## PPIB (Peptidyl-prolyl cis-trans isomerase) in Sus scrofa

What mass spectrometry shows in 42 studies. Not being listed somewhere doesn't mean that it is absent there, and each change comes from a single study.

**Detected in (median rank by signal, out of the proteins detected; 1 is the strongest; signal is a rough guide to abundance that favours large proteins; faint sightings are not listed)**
* pancreas; #15 of 6500 (2 studies, 14 to 16)
* pituitary gland; #56 of 6400 (1 study)
* pancreatic ductal organoids; #160 of 8300 (1 study)
* lung; #120 of 4600 (1 study)
* articular cartilage; #42 of 520 (1 study)
* liver; #120 of 3700 (2 studies, 35 to 210)
* airway leukocytes; #120 of 2400 (1 study)
* lung; #180 of 4200 (2 studies, 180 to 190)
* small intestine submucosa; #110 of 1300 (1 study)
* jejunum; #180 of 3500 (1 study)
* jejunum; #120 of 1300 (1 study)
* jejunum (Sus scrofa domesticus with Porcine epidemic diarrhea virus); #120 of 1300 (1 study)
* stomach pylorus; #200 of 3000 (1 study)
* duodenum; #220 of 3500 (1 study)
* endometrium; #280 of 5100 (1 study)
* lung lower lobe; #230 of 3200 (1 study)
* granulosa cells; #230 of 3100 (1 study)
* lung upper lobe; #220 of 2900 (1 study)
* distal colon; #240 of 3200 (1 study)
* longissimus dorsi muscle; #310 of 5100 (1 study)
* cecum; #270 of 3500 (1 study)
* IPEC-J2 cells (Sus scrofa with Salmonella enterica); #220 of 2100 (1 study)
* ileum; #290 of 3300 (1 study)
* proximal colon; #300 of 3500 (1 study)
* breast; #250 of 2200 (1 study)
* kidney; #340 of 3300 (1 study)
* IPEC-J2 cells; #300 of 2000 (1 study)
* glomerulus; #250 of 1400 (1 study)
* anterior pituitary cells; #570 of 6400 (1 study)
* cerebral cortex; #530 of 4600 (1 study)
* caudate nucleus; #570 of 5100 (1 study)
* skeletal muscle; #460 of 3000 (1 study)
* vocal fold; #370 of 1600 (1 study)
* sperm; #390 of 1500 (2 studies, 350 to 440)
* stomach fundus; #500 of 2400 (1 study)
* peripheral blood mononuclear cells; #560 of 2800 (1 study)
* artery; #480 of 2100 (1 study)
* fermented sausage (Sus scrofa with Lactococcus lactis); #490 of 1900 (1 study)
* blood plasma; #380 of 1000 (1 study)
* heart; #640 of 2400 (1 study)
* heart left ventricle; #740 of 2400 (2 studies, 640 to 840)
* heart; #590 of 1400 (1 study)
* sperm; #1000 of 1700 (1 study)

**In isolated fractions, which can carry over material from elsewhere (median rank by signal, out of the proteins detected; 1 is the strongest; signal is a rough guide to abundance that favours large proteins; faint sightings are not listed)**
* liver, microsomes; #30 of 1800 (1 study)
* gastric parietal cells, stimulation-associated vesicles; #97 of 2400 (1 study)
* small intestine, decellularized extracellular matrix; #64 of 730 (1 study)
* stomach, extracellular matrix; #58 of 560 (1 study)
* seminal plasma, extracellular vesicles; #130 of 1700 (3 studies, 69 to 160)
* gastric parietal cells, tubulovesicles; #200 of 2400 (1 study)
* stomach, decellularized extracellular matrix; #74 of 310 (1 study)
* small intestine, extracellular matrix; #130 of 700 (1 study)
* liver, microsomes; #200 of 1600 (1 study)
* artery, decellularized extracellular matrix; #340 of 2400 (1 study)
* breast, decellularized extracellular matrix; #370 of 1300 (1 study)

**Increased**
* abdominal sepsis with early APRV vs sham laparotomy, in blood plasma of female Yorkshire pigs depleted of abundant proteins, 36 h into the experiment: 1.8-fold (n=4)
* Duchenne muscular dystrophy model (DMD exon 52 deletion) vs wild type, in skeletal muscle (tibialis cranialis) of 3.5-month-old pigs: 2.1-fold (n=3)

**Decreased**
* 6 months vs 0 months old, large-body Lijiang pigs, in longissimus dorsi muscle of large-body Lijiang pigs: 1.5-fold (n=3)